== Proteins in the culture supernatant of a xanthan-degrading Cohnella sp. strain grown in lysogeny broth ==

A Cohnella strain isolated from spoiled xanthan food thickener can grow on xanthan as its only carbon source and secretes enzymes that break the polysaccharide down. Here the strain was grown in lysogeny broth, a rich tryptone and yeast extract medium without xanthan. Cells were removed by centrifugation, and the proteins left in the culture supernatant were analysed. Identifications were made against a protein database of the Cohnella strain itself.

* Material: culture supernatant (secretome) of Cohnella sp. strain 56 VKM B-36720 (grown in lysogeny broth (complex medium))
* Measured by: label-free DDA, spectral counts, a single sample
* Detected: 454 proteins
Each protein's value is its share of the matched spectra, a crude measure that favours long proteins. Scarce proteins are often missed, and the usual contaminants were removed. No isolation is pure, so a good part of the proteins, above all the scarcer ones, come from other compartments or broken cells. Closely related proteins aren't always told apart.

KB449_21935 (Peptide ABC transporter substrate-binding protein): 22000 ppm; fusA (Elongation factor G): 17000 ppm; rpoC (DNA-directed RNA polymerase subunit beta'): 16000 ppm; groL (Chaperonin GroEL): 13000 ppm; rpoB (DNA-directed RNA polymerase subunit beta): 12000 ppm; tuf (Elongation factor Tu): 10000 ppm; ilvC (Ketol-acid reductoisomerase (NADP(+))): 9300 ppm; fba (Class II fructose-1,6-bisphosphate aldolase): 9100 ppm; KB449_35815 (Flagellin): 8500 ppm; icd (Isocitrate dehydrogenase): 8100 ppm; tsf (Elongation factor Ts): 7500 ppm; chvE (Sugar ABC transporter substrate-binding protein): 7300 ppm; acnA (Aconitate hydratase): 6900 ppm; dnaK (Chaperone protein DnaK): 6200 ppm; gltB (Glutamate synthase large subunit): 6000 ppm; rnj (Ribonuclease J): 6000 ppm; tkt (Transketolase): 6000 ppm; KB449_35620 (S-layer homology domain-containing protein): 6000 ppm; rpoA (DNA-directed RNA polymerase subunit alpha): 6000 ppm; rpsA (30S ribosomal protein S1): 5800 ppm; sufC (Fe-S cluster assembly ATPase SufC): 5800 ppm; serA (D-3-phosphoglycerate dehydrogenase): 5600 ppm.
pnp (Polyribonucleotide nucleotidyltransferase): 5600 ppm; pgk (Phosphoglycerate kinase): 5600 ppm; atpA (ATP synthase subunit alpha): 5600 ppm; KB449_04080 (ATP-binding cassette domain-containing protein): 5600 ppm; acsA (acetate--CoA ligase): 5400 ppm; KB449_06045 (Extracellular solute-binding protein): 5400 ppm; ppc (Phosphoenolpyruvate carboxylase): 5200 ppm; pyk (Pyruvate kinase): 5200 ppm; carB (Carbamoyl phosphate synthase large chain): 5200 ppm; KB449_06955 (PrkA family serine protein kinase): 5200 ppm; guaB (Inosine-5'-monophosphate dehydrogenase): 4800 ppm; KB449_35485 (S-layer homology domain-containing protein): 4800 ppm; eno (Enolase): 4800 ppm; KB449_19400 (Gfo/Idh/MocA family oxidoreductase): 4600 ppm; rpsB (Small ribosomal subunit protein uS2): 4600 ppm; clpC (ATP-dependent protease ATP-binding subunit ClpC): 4600 ppm; KB449_35480 (S-layer homology domain-containing protein): 4400 ppm; rpsD (Small ribosomal subunit protein uS4): 4400 ppm; KB449_19470 (Peroxiredoxin): 4400 ppm; atpD (ATP synthase subunit beta): 4400 ppm; argG (Argininosuccinate synthase): 4200 ppm; uvrA (UvrABC system protein A): 4200 ppm.
htpG (Chaperone protein HtpG): 4200 ppm; KB449_08100 (DEAD/DEAH box helicase): 4200 ppm; glnA (Glutamine synthetase): 4200 ppm; KB449_27275 (Extracellular solute-binding protein): 4200 ppm; glmM (Phosphoglucosamine mutase): 4200 ppm; fumC (Fumarate hydratase class II): 4200 ppm; pdxS (Pyridoxal 5'-phosphate synthase subunit PdxS): 3900 ppm; sucC (Succinate--CoA ligase): 3900 ppm; cysK (Cysteine synthase): 3900 ppm; pgi (Glucose-6-phosphate isomerase): 3700 ppm; rplM (Large ribosomal subunit protein uL13): 3700 ppm; rplU (Large ribosomal subunit protein bL21): 3700 ppm; KB449_07850 (Homoserine dehydrogenase): 3500 ppm; KB449_05050 (DUF5057 domain-containing protein): 3500 ppm; pyrG (CTP synthase): 3500 ppm; rpsH (Small ribosomal subunit protein uS8): 3500 ppm; KB449_26455 (Phage tail sheath family protein): 3500 ppm; odhA (2-oxoglutarate dehydrogenase E1 component): 3300 ppm; rplA (Large ribosomal subunit protein uL1): 3300 ppm; spoIVA (Stage IV sporulation protein A): 3300 ppm; rpsG (Small ribosomal subunit protein uS7): 3300 ppm; speE (Polyamine aminopropyltransferase): 3300 ppm.
DFP98_109115 (Dihydrolipoyl dehydrogenase): 3300 ppm; KB449_25330 (Superoxide dismutase): 3300 ppm; ileS (Isoleucine--tRNA ligase): 3300 ppm; KB449_26775 (ABC transporter substrate-binding protein): 3300 ppm; KB449_35455 (Phosphoglucomutase): 3100 ppm; KB449_10490 (ABC transporter substrate-binding protein): 3100 ppm; secA (Protein translocase subunit SecA): 3100 ppm; rplS (Large ribosomal subunit protein bL19): 3100 ppm; infB (Translation initiation factor IF-2): 3100 ppm; xylA (Xylose isomerase): 3100 ppm; guaA (GMP synthase [glutamine-hydrolyzing]): 3100 ppm; rpsC (Small ribosomal subunit protein uS3): 3100 ppm; lysS (Lysine--tRNA ligase): 3100 ppm; sufD (Fe-S cluster assembly protein SufD): 2900 ppm; KB449_15910 (Flotillin family protein): 2900 ppm; citZ (Citrate synthase): 2900 ppm; sdhA (succinate dehydrogenase): 2900 ppm; gpmI (2,3-bisphosphoglycerate-independent phosphoglycerate mutase): 2900 ppm; ftsZ (Cell division protein FtsZ): 2900 ppm; KB449_26640 (Extracellular solute-binding protein): 2900 ppm; flgK (Flagellar hook-associated protein 1): 2900 ppm; KB449_11985 (Alpha-ketoacid dehydrogenase subunit beta): 2900 ppm.
thrS (Threonine--tRNA ligase): 2900 ppm; rplE (Large ribosomal subunit protein uL5): 2900 ppm; ugpC (Sn-glycerol-3-phosphate ABC transporter ATP-binding protein UgpC): 2900 ppm; gyrB (DNA gyrase subunit B): 2900 ppm; metK (S-adenosylmethionine synthase): 2700 ppm; aroF (3-deoxy-7-phosphoheptulonate synthase): 2700 ppm; gatB (Aspartyl/glutamyl-tRNA(Asn/Gln) amidotransferase subunit B): 2700 ppm; rpsI (Small ribosomal subunit protein uS9): 2700 ppm; spoVG (Putative septation protein SpoVG): 2700 ppm; rpsE (Small ribosomal subunit protein uS5): 2700 ppm; groES (Co-chaperonin GroES): 2700 ppm; sucD (Succinate--CoA ligase): 2700 ppm; rplB (Large ribosomal subunit protein uL2): 2700 ppm; alaS (Alanine--tRNA ligase): 2700 ppm; typA (Large ribosomal subunit assembly factor BipA): 2700 ppm; KB449_12025 (Glutamate synthase subunit beta): 2700 ppm; gyrA (DNA gyrase subunit A): 2700 ppm; valS (Valine--tRNA ligase): 2700 ppm; pepF (Oligopeptidase F): 2700 ppm; pfkA (ATP-dependent 6-phosphofructokinase): 2500 ppm; DFP98_10396 (6-phosphogluconate dehydrogenase, decarboxylating): 2500 ppm; KB449_21880 (Homocysteine synthase): 2500 ppm.
argH (Argininosuccinate lyase): 2500 ppm; leuS (Leucine--tRNA ligase): 2300 ppm; ppaC (Probable manganese-dependent inorganic pyrophosphatase): 2300 ppm; aroA (3-phosphoshikimate 1-carboxyvinyltransferase): 2300 ppm; KB449_04710 (Penicillin-binding transpeptidase domain-containing protein): 2300 ppm; carA (Carbamoyl phosphate synthase small chain): 2300 ppm; rpsQ (Small ribosomal subunit protein uS17): 2300 ppm; zwf (Glucose-6-phosphate 1-dehydrogenase): 2300 ppm; gatA (Glutamyl-tRNA(Gln) amidotransferase subunit A): 2300 ppm; adk (Adenylate kinase): 2300 ppm; sat (Sulfate adenylyltransferase): 2300 ppm; pdhA (Pyruvate dehydrogenase E1 component subunit alpha): 2300 ppm; argF (Ornithine carbamoyltransferase): 2300 ppm; KB449_11080 (Ubiquinol-cytochrome c reductase iron-sulfur subunit): 2300 ppm; glmS (Glutamine--fructose-6-phosphate aminotransferase [isomerizing]): 2300 ppm; tyrS (Tyrosine--tRNA ligase): 2100 ppm; KB449_06480 (Aldolase catalytic domain-containing protein): 2100 ppm; KB449_26725 (Cold-shock protein): 2100 ppm; KB449_16280 (Aminotransferase): 2100 ppm; metH (Methionine synthase): 2100 ppm; KB449_33520 (Aldo/keto reductase family oxidoreductase): 2100 ppm; rplW (Large ribosomal subunit protein uL23): 2100 ppm.
odhB (Dihydrolipoyllysine-residue succinyltransferase component of 2-oxoglutarate dehydrogenase complex): 2100 ppm; map (Methionine aminopeptidase): 2100 ppm; dnaN (Beta sliding clamp): 2100 ppm; gltX (Glutamate--tRNA ligase): 2100 ppm; DFP98_12724 (Glutamate dehydrogenase): 2100 ppm; sufB (Fe-S cluster assembly protein SufB): 2100 ppm; KB449_24400 (DUF47 family protein): 2100 ppm; KB449_16495 (PhoH family protein): 2100 ppm; atpG (ATP synthase gamma chain): 2100 ppm; hslU (ATP-dependent protease ATPase subunit HslU): 2100 ppm; metG (Methionine--tRNA ligase): 2100 ppm; rpsS (Small ribosomal subunit protein uS19): 2100 ppm; aspS (Aspartate--tRNA ligase): 2100 ppm; KB449_36025 (Peptidoglycan DD-metalloendopeptidase family protein): 1900 ppm; KB449_10020 (BMP family ABC transporter substrate-binding protein): 1900 ppm; wecB (UDP-N-acetylglucosamine 2-epimerase (non-hydrolyzing)): 1900 ppm; rpsO (Small ribosomal subunit protein uS15): 1900 ppm; rplR (Large ribosomal subunit protein uL18): 1900 ppm; KB449_10905 (HU family DNA-binding protein): 1900 ppm; fliD (Flagellar hook-associated protein 2): 1900 ppm; rplC (Large ribosomal subunit protein uL3): 1900 ppm; rplD (Large ribosomal subunit protein uL4): 1900 ppm.
KB449_11295 (N-acetylmuramoyl-L-alanine amidase): 1900 ppm; chdC (Coproheme decarboxylase): 1900 ppm; recA (Protein RecA): 1900 ppm; KB449_11860 (Phage tail sheath subtilisin-like domain-containing protein): 1900 ppm; KB449_02780 (ABC transporter substrate-binding protein): 1900 ppm; ychF (Ribosome-binding ATPase YchF): 1900 ppm; KB449_19410 (Gfo/Idh/MocA family oxidoreductase): 1900 ppm; clpX (ATP-dependent Clp protease ATP-binding subunit ClpX): 1900 ppm; KB449_17475 (LTA synthase family protein): 1900 ppm; pheT (Phenylalanine--tRNA ligase beta subunit): 1900 ppm; leuB (3-isopropylmalate dehydrogenase): 1900 ppm; fabV (Trans-2-enoyl-CoA reductase): 1900 ppm; tpiA (Triosephosphate isomerase): 1900 ppm; KB449_36050 (SPFH domain-containing protein): 1700 ppm; DFP98_11885 (Aminotransferase): 1700 ppm; ahcY (Adenosylhomocysteinase): 1700 ppm; KB449_16740 (GatB/YqeY domain-containing protein): 1700 ppm; KB449_30905 (HU family DNA-binding protein): 1700 ppm; rplV (Large ribosomal subunit protein uL22): 1700 ppm; KB449_04510 (Alpha/beta fold hydrolase): 1700 ppm; KB449_30670 (serine-type D-Ala-D-Ala carboxypeptidase): 1700 ppm; gguA (Sugar ABC transporter ATP-binding protein): 1700 ppm.
KB449_23725 (Stage II sporulation protein P): 1700 ppm; flgG (Flagellar hook protein FlgE): 1700 ppm; KB449_35265 (PspA/IM30 family protein): 1700 ppm; prfB (Peptide chain release factor 2): 1700 ppm; KB449_10050 (Aldo/keto reductase): 1700 ppm; KB449_14280 (Nucleotide-binding protein KB449_14280): 1700 ppm; greA (Transcription elongation factor GreA): 1700 ppm; flgL (Flagellar hook-associated protein FlgL): 1700 ppm; KB449_15890 (HPr family phosphocarrier protein): 1700 ppm; prs (Ribose-phosphate pyrophosphokinase): 1700 ppm; ccpA (Catabolite control protein A): 1700 ppm; rpsL (Small ribosomal subunit protein uS12): 1700 ppm; tpx (Thiol peroxidase): 1700 ppm; aroC (Chorismate synthase): 1700 ppm; rpsM (Small ribosomal subunit protein uS13): 1500 ppm; KB449_07910 (SpoIID/LytB domain-containing protein): 1500 ppm; KB449_34315 (NAD(P)/FAD-dependent oxidoreductase): 1500 ppm; leuC (3-isopropylmalate dehydratase large subunit): 1500 ppm; KB449_06530 (ABC transporter substrate-binding protein): 1500 ppm; KB449_32005 (RHS repeat-associated core domain-containing protein): 1500 ppm; KB449_14230 (2-oxoacid:acceptor oxidoreductase subunit alpha): 1500 ppm; rplK (Large ribosomal subunit protein uL11): 1500 ppm.
KB449_35755 (Response regulator transcription factor): 1500 ppm; KB449_27810 (Sugar phosphate isomerase/epimerase): 1500 ppm; KB449_16175 (Extracellular solute-binding protein): 1500 ppm; pheS (Phenylalanine--tRNA ligase alpha subunit): 1500 ppm; rplX (Large ribosomal subunit protein uL24): 1500 ppm; ilvB (Acetolactate synthase): 1500 ppm; KB449_11300 (S-layer homology domain-containing protein): 1500 ppm; KB449_31200 (Cyclic-di-AMP receptor): 1500 ppm; hisS (Histidine--tRNA ligase): 1500 ppm; cysI (Sulfite reductase): 1500 ppm; nusA (Transcription termination/antitermination protein NusA): 1500 ppm; rpsJ (Small ribosomal subunit protein uS10): 1500 ppm; KB449_06660 (Lrp/AsnC family transcriptional regulator): 1500 ppm; glyS (Glycine--tRNA ligase beta subunit): 1500 ppm; rpsF (Small ribosomal subunit protein bS6): 1500 ppm; KB449_36155 (Stalk domain-containing protein): 1500 ppm; KB449_30945 (Sugar ABC transporter substrate-binding protein): 1500 ppm; lysA (Diaminopimelate decarboxylase): 1500 ppm; KB449_14310 (Pitrilysin family protein): 1500 ppm; rplO (Large ribosomal subunit protein uL15): 1500 ppm; rpsK (Small ribosomal subunit protein uS11): 1500 ppm; KB449_10465 (M20/M25/M40 family metallo-hydrolase): 1500 ppm.
KB449_32335 (S-layer homology domain-containing protein): 1500 ppm; KB449_17660 (ThuA domain-containing protein): 1500 ppm; murC (UDP-N-acetylmuramate--L-alanine ligase): 1200 ppm; folE (GTP cyclohydrolase 1): 1200 ppm; purU (Formyltetrahydrofolate deformylase): 1200 ppm; KB449_32355 (S-layer homology domain-containing protein): 1200 ppm; KB449_17555 (IMP dehydrogenase): 1200 ppm; topA (DNA topoisomerase 1): 1200 ppm; KB449_26400 (Tail fiber protein): 1200 ppm; KB449_30615 (Lipoprotein): 1200 ppm; KB449_11400 (Class I SAM-dependent methyltransferase): 1200 ppm; coxB (Cytochrome c oxidase subunit 2): 1200 ppm; KB449_21580 (Cupredoxin domain-containing protein): 1200 ppm; KB449_21570 (Thioredoxin family protein): 1200 ppm; KB449_25725 (CARDB domain-containing protein): 1200 ppm; hprK (HPr kinase/phosphorylase): 1200 ppm; fabH (Beta-ketoacyl-[acyl-carrier-protein] synthase III): 1200 ppm; nrdF (Ribonucleoside-diphosphate reductase subunit beta): 1200 ppm; DFP98_10630 (Sugar phosphate isomerase/epimerase): 1200 ppm; nadB (L-aspartate oxidase): 1200 ppm; KB449_11085 (Cytochrome b6): 1200 ppm; KB449_27180 (Extracellular solute-binding protein): 1200 ppm.
KB449_06865 (Trypsin-like peptidase domain-containing protein): 1200 ppm; KB449_10445 (Alpha-ketoacid dehydrogenase subunit beta): 1200 ppm; nfo (Probable endonuclease 4): 1200 ppm; purB (Adenylosuccinate lyase): 1200 ppm; spo0A (Stage 0 sporulation protein A homolog): 1200 ppm; KB449_10255 (Aspartokinase): 1200 ppm; ftsH (ATP-dependent zinc metalloprotease FtsH): 1200 ppm; KB449_16310 (DivIVA domain-containing protein): 1200 ppm; rplI (Large ribosomal subunit protein bL9): 1200 ppm; asnB (asparagine synthase (glutamine-hydrolyzing)): 1200 ppm; KB449_05360 (Aminotransferase class I/II-fold pyridoxal phosphate-dependent enzyme): 1200 ppm; nusG (Transcription termination/antitermination protein NusG): 1200 ppm; rplQ (Large ribosomal subunit protein bL17): 1200 ppm; KB449_06030 (Uncharacterized protein): 1200 ppm; KB449_21920 (ABC transporter ATP-binding protein): 1200 ppm; KB449_11990 (Dihydrolipoamide acetyltransferase component of pyruvate dehydrogenase complex): 1200 ppm; proS (Proline--tRNA ligase): 1200 ppm; purA (Adenylosuccinate synthetase): 1200 ppm; KB449_10130 (Glycoside hydrolase family 15 protein): 1200 ppm; atpF (ATP synthase subunit b): 1000 ppm; KB449_36150 (Trypsin-like peptidase domain-containing protein): 1000 ppm; nadA (Quinolinate synthase): 1000 ppm.
frr (Ribosome-recycling factor): 1000 ppm; pyrB (Aspartate carbamoyltransferase): 1000 ppm; KB449_03540 (S-layer homology domain-containing protein): 1000 ppm; ispG (4-hydroxy-3-methylbut-2-en-1-yl diphosphate synthase (flavodoxin)): 1000 ppm; thrC (Threonine synthase): 1000 ppm; DFP98_14736 (Raffinose/stachyose/melibiose transport system substrate-binding protein): 1000 ppm; KB449_25270 (Gfo/Idh/MocA family oxidoreductase): 1000 ppm; argC (N-acetyl-gamma-glutamyl-phosphate reductase): 1000 ppm; KB449_07410 (Cysteine desulfurase): 1000 ppm; KB449_11485 (carbonic anhydrase): 1000 ppm; rpmJ (Large ribosomal subunit protein bL36): 1000 ppm; psuG (Pseudouridine-5'-phosphate glycosidase): 1000 ppm; ligA (DNA ligase): 1000 ppm; pyrC (Dihydroorotase): 1000 ppm; KB449_22785 (ABC transporter substrate-binding protein): 1000 ppm; DFP98_105201 (Glucan 1,6-alpha-glucosidase): 1000 ppm; KB449_15690 (Bifunctional homocysteine S-methyltransferase/methylenetetrahydrofolate reductase): 1000 ppm; fmt (Methionyl-tRNA formyltransferase): 1000 ppm; ldh (L-lactate dehydrogenase): 1000 ppm; KB449_04345 (ABC transporter ATP-binding protein): 1000 ppm; prfC (Peptide chain release factor 3): 1000 ppm; KB449_27960 (Glucokinase): 1000 ppm.
KB449_05240 (M15 family metallopeptidase): 1000 ppm; KB449_26425 (Phage portal protein): 1000 ppm; KB449_23065 (Aldo/keto reductase): 1000 ppm; KB449_24030 (Chitobiase/beta-hexosaminidase C-terminal domain-containing protein): 1000 ppm; aspA (Aspartate ammonia-lyase): 1000 ppm; KB449_11430 (Aldo/keto reductase): 1000 ppm; infC (Translation initiation factor IF-3): 1000 ppm; mtnD (Acireductone dioxygenase): 1000 ppm; KB449_22280 (VWA domain-containing protein): 1000 ppm; hisA (1-(5-phosphoribosyl)-5-[(5-phosphoribosylamino)methylideneamino] imidazole-4-carboxamide isomerase): 1000 ppm; KB449_35745 (Stalk domain-containing protein): 1000 ppm; accD (Acetyl-coenzyme A carboxylase carboxyl transferase subunit beta): 1000 ppm; der (GTPase Der): 1000 ppm; rplJ (Large ribosomal subunit protein uL10): 1000 ppm; rpoE (Probable DNA-directed RNA polymerase subunit delta): 1000 ppm; KB449_19670 (Mannose-6-phosphate isomerase): 1000 ppm; polA (DNA polymerase I): 1000 ppm; KB449_28545 (NAD(P)H-dependent oxidoreductase): 1000 ppm; KB449_13415 (Gfo/Idh/MocA family oxidoreductase): 1000 ppm; rplL (Large ribosomal subunit protein bL12): 1000 ppm; leuD (3-isopropylmalate dehydratase small subunit): 1000 ppm; KB449_16775 (Class I SAM-dependent rRNA methyltransferase): 830 ppm.
pheA (Prephenate dehydratase): 830 ppm; accB (Biotin carboxyl carrier protein of acetyl-CoA carboxylase): 830 ppm; KB449_27935 (SIMPL domain-containing protein): 830 ppm; grpE (Protein GrpE): 830 ppm; KB449_35905 (Cold shock domain-containing protein): 830 ppm; KB449_17410 (Extracellular solute-binding protein): 830 ppm; KB449_10505 (Alpha-glucosidase): 830 ppm; KB449_33190 (S-layer homology domain-containing protein): 830 ppm; KB449_16580 (Aminopeptidase): 830 ppm; KB449_08095 (Glycoside hydrolase): 830 ppm; KB449_13680 (Aldo/keto reductase family protein): 830 ppm; ilvA (L-threonine dehydratase): 830 ppm; KB449_15870 (Alkaline shock protein 23): 830 ppm; pyrH (Uridylate kinase): 830 ppm; KB449_19365 (Sugar-binding protein): 830 ppm; KB449_04175 (Ig-like domain-containing protein): 830 ppm; KB449_34325 (ABC transporter substrate-binding protein): 830 ppm; hfq (RNA-binding protein Hfq): 830 ppm; KB449_22175 (ABC transporter substrate-binding protein): 830 ppm; trxA (Thioredoxin): 830 ppm; KB449_16190 (Efflux RND transporter periplasmic adaptor subunit): 830 ppm; KB449_28645 (Copper amine oxidase-like N-terminal domain-containing protein): 830 ppm.
tig (Trigger factor): 830 ppm; KB449_10660 (Peptidyl-prolyl cis-trans isomerase): 830 ppm; KB449_08190 (Stalk domain-containing protein): 830 ppm; KB449_20855 (Gfo/Idh/MocA family oxidoreductase): 830 ppm; DFP98_10980 (Glutamine synthetase): 830 ppm; fabZ (3-hydroxyacyl-[acyl-carrier-protein] dehydratase FabZ): 830 ppm; KB449_29260 (Aldo/keto reductase): 830 ppm; gndA (6-phosphogluconate dehydrogenase, decarboxylating): 830 ppm; KB449_16705 (PhoH-like protein): 830 ppm; accC (Biotin carboxylase): 830 ppm; mreB (Cell shape-determining protein MreB): 830 ppm; sdhB (succinate dehydrogenase): 830 ppm; galE (UDP-glucose 4-epimerase): 830 ppm; ssb (Single-stranded DNA-binding protein): 830 ppm; KB449_04070 (Conserved virulence factor C family protein): 830 ppm; clpP (ATP-dependent Clp protease proteolytic subunit): 830 ppm; KB449_30275 (Sulfurtransferase): 830 ppm; KB449_16430 (Penicillin-binding transpeptidase domain-containing protein): 830 ppm; DFP98_13060 (catalase): 830 ppm; KB449_10450 (Dihydrolipoamide acetyltransferase component of pyruvate dehydrogenase complex): 830 ppm; glyA (Serine hydroxymethyltransferase): 830 ppm; rplT (Large ribosomal subunit protein bL20): 830 ppm.
rpoD (RNA polymerase sigma factor SigA): 830 ppm; rny (Ribonuclease Y): 830 ppm; hpt (Hypoxanthine phosphoribosyltransferase): 830 ppm; KB449_10605 (Purine nucleoside phosphorylase): 830 ppm; DFP98_103152 (Putative regulatory protein DFP98_103152): 830 ppm; mtnK (Methylthioribose kinase): 830 ppm; KB449_29250 (3-ketoacyl-ACP reductase): 830 ppm; rplF (Large ribosomal subunit protein uL6): 830 ppm; ilvE (Branched-chain-amino-acid aminotransferase): 830 ppm; trpS (Tryptophan--tRNA ligase): 830 ppm; rpmA (Large ribosomal subunit protein bL27): 830 ppm; DFP98_106132 (Putative aldouronate transport system substrate-binding protein): 620 ppm; KB449_00765 (Uncharacterized protein): 620 ppm; KB449_10400 (peptidylprolyl isomerase): 620 ppm; KB449_27450 (Cell wall hydrolase): 620 ppm; KB449_15860 (YugN family protein): 620 ppm; efp (Elongation factor P): 620 ppm; KB449_04740 (Penicillin-binding transpeptidase domain-containing protein): 620 ppm; KB449_35610 (Ig-like domain-containing protein): 620 ppm; hslO (33 kDa chaperonin): 620 ppm; fliY (Flagellar motor switch phosphatase FliY): 620 ppm; KB449_07320 (Extracellular solute-binding protein): 620 ppm.
KB449_17315 (UPF0473 protein KB449_17315): 620 ppm; KB449_14630 (Response regulator): 620 ppm; KB449_08990 (Fibronectin type III domain-containing protein): 620 ppm; DFP98_103334 (2-oxoglutarate ferredoxin oxidoreductase subunit beta): 620 ppm; KB449_15995 (SGNH/GDSL hydrolase family protein): 620 ppm; KB449_17375 (Uncharacterized protein): 620 ppm; acpP (Acyl carrier protein): 620 ppm; KB449_25250 (superoxide dismutase): 620 ppm; KB449_17740 (SGNH/GDSL hydrolase family protein): 620 ppm; KB449_04530 (YceI family protein): 620 ppm; yhbY (Ribosome assembly RNA-binding protein YhbY): 620 ppm; gguB (Xylose transport system permease protein XylH): 620 ppm; raiA (Ribosome hibernation promoting factor): 620 ppm; KB449_34785 (Putative NAD(P)H nitroreductase): 620 ppm; ssuE (NADPH-dependent FMN reductase): 620 ppm; dapB (4-hydroxy-tetrahydrodipicolinate reductase): 620 ppm; KB449_21855 (Dabb family protein): 620 ppm; thyA (Thymidylate synthase): 620 ppm; DFP98_101261 (Carbohydrate ABC transporter substrate-binding protein (CUT1 family)): 620 ppm; glpK (Glycerol kinase): 620 ppm; KB449_13280 (Cadherin-like beta sandwich domain-containing protein): 620 ppm; DFP98_12723 (Meso-diaminopimelate D-dehydrogenase): 620 ppm.
KB449_26415 (DUF2634 domain-containing protein): 620 ppm; KB449_31495 (Peptidoglycan DD-metalloendopeptidase family protein): 620 ppm; purR (Pur operon repressor): 620 ppm; rplN (Large ribosomal subunit protein uL14): 620 ppm; KB449_33230 (Glycoside hydrolase family 3 C-terminal domain-containing protein): 620 ppm; KB449_10440 (2-oxoisovalerate dehydrogenase subunit alpha): 620 ppm; cysH (Adenosine 5'-phosphosulfate reductase): 620 ppm; KB449_19710 (Beta-glucosidase): 620 ppm; aguB (N-carbamoylputrescine amidase): 620 ppm; ribBA (Riboflavin biosynthesis protein RibBA): 620 ppm; KB449_04490 (Methyl-accepting chemotaxis protein): 620 ppm; pdxT (Pyridoxal 5'-phosphate synthase subunit PdxT): 620 ppm; KB449_03530 (Iron-containing alcohol dehydrogenase): 620 ppm; KB449_22275 (Toxic anion resistance protein): 620 ppm; trmFO (Methylenetetrahydrofolate--tRNA-(uracil-5-)-methyltransferase TrmFO): 620 ppm; glmU (Bifunctional protein GlmU): 620 ppm; KB449_21185 (Gfo/Idh/MocA family oxidoreductase): 620 ppm; KB449_26665 (Alpha-amylase family glycosyl hydrolase): 620 ppm; KB449_25210 (ASCH domain-containing protein): 620 ppm; KB449_19495 (PLP-dependent aminotransferase family protein): 620 ppm; rpsR (Small ribosomal subunit protein bS18): 620 ppm; DFP98_115180 (LuxR family transcriptional regulator of spore coat protein): 620 ppm.
KB449_21300 (PspA/IM30 family protein): 620 ppm; mqnE (Aminodeoxyfutalosine synthase): 620 ppm; KB449_14315 (Pitrilysin family protein): 620 ppm; floA (Flotillin-like protein FloA): 620 ppm; glnS (Glutamine--tRNA ligase): 620 ppm; glgD (Glucose-1-phosphate adenylyltransferase subunit GlgD): 620 ppm; argD (Acetylornithine aminotransferase): 620 ppm; spoIIAA (Anti-sigma F factor antagonist): 620 ppm; KB449_35630 (non-specific protein-tyrosine kinase): 620 ppm; secY (Protein translocase subunit SecY): 620 ppm; infA (Translation initiation factor IF-1): 620 ppm; coaD (Phosphopantetheine adenylyltransferase): 620 ppm; galK (Galactokinase): 620 ppm; pyrE (Orotate phosphoribosyltransferase): 620 ppm; KB449_07735 (LysM peptidoglycan-binding domain-containing protein): 620 ppm; KB449_10245 (Xaa-Pro peptidase family protein): 620 ppm; mdh (Malate dehydrogenase): 620 ppm; KB449_14385 (Pitrilysin family protein): 620 ppm; KB449_10015 (Nucleoside hydrolase): 620 ppm; def (Peptide deformylase): 620 ppm; glyQ (Glycine--tRNA ligase alpha subunit): 620 ppm; KB449_07185 (TIM barrel protein): 620 ppm.
KB449_04610 (M3 family oligoendopeptidase): 620 ppm; rpmC (Large ribosomal subunit protein uL29): 620 ppm; KB449_11495 (Metal-dependent carboxypeptidase): 620 ppm; proA (Gamma-glutamyl phosphate reductase): 620 ppm; atpC (ATP synthase epsilon chain): 620 ppm; atpH (ATP synthase subunit delta): 620 ppm; KB449_12085 (UPF0145 protein KB449_12085): 620 ppm; KB449_15920 (Transglycosylase domain-containing protein): 620 ppm; apt (Adenine phosphoribosyltransferase): 620 ppm; KB449_31165 (AbrB/MazE/SpoVT family DNA-binding domain-containing protein): 620 ppm; ppnP (Pyrimidine/purine nucleoside phosphorylase): 620 ppm; rsbW (Anti-sigma B factor RsbW): 620 ppm; KB449_20675 (Outer membrane lipoprotein carrier protein LolA): 620 ppm; KB449_34340 (Uncharacterized protein): 620 ppm.

Many of the most abundant proteins are cytoplasmic, including elongation factors G, Tu and Ts, RNA polymerase subunits and the chaperones GroEL and DnaK, so the supernatant also holds protein released from lysed cells. Proteins that belong outside the cell appear as well: flagellin, several S-layer homology domain proteins and the substrate-binding components of peptide and sugar ABC transporters, with a peptide-binding protein at the top.